Chlorocebus sabaeus IK (IK cytokine)

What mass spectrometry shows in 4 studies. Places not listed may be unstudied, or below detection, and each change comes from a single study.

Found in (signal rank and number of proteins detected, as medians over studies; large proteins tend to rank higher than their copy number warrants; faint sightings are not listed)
  COS-7 cells [#1600 of 7900 (1 study)]
  Vero E6 cells (Chlorocebus sabaeus with Severe acute respiratory syndrome coronavirus 2) [#1300 of 4400 (3 studies, 410 to 2000)]
  Vero E6 cells [#1500 of 5100 (2 studies, 1400 to 1500)]